## PMS1 (PMS1 homolog 1, mismatch repair system component), Chlorocebus sabaeus

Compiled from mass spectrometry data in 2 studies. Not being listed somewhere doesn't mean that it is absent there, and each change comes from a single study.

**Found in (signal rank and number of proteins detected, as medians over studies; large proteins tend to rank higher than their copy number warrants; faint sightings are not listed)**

- Vero E6 cells; rank 2300 of 4000 (1 study)
- Vero E6 cells (Chlorocebus sabaeus with Severe acute respiratory syndrome coronavirus 2); rank 2600 of 4300 (1 study)
- COS-7 cells; rank 5100 of 7900 (1 study)